# Histidine triad nucleotide binding protein 2 (HINT2) in Sus scrofa

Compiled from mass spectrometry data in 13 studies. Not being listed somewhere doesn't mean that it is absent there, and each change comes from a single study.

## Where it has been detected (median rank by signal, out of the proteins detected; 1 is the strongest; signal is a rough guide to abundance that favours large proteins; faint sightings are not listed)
- left ventricle — no. 210 of 5000 (1 study)
- right ventricle — no. 240 of 5000 (1 study)
- right atrium — no. 260 of 5200 (1 study)
- left atrium — no. 260 of 5200 (1 study)
- heart — no. 300 of 1400 (1 study)
- heart left ventricle — no. 400 of 1300 (1 study)
- pancreas — no. 950 of 6900 (1 study)
- pancreatic ductal organoids — no. 1100 of 8300 (1 study)
- bladder urothelium — no. 310 of 490 (1 study)
- peripheral blood mononuclear cells — no. 870 of 2800 (1 study)
- vocal fold — no. 750 of 1600 (1 study)
- pituitary gland — no. 1500 of 6400 (1 study)
- lung — no. 1100 of 2400 (1 study)
- lung upper lobe — no. 1300 of 2900 (1 study)
- lung lower lobe — no. 1400 of 3200 (1 study)
- granulosa cells — no. 1600 of 4300 (1 study)
- oocytes — no. 1200 of 1700 (1 study)
- airway leukocytes — no. 1400 of 2400 (1 study)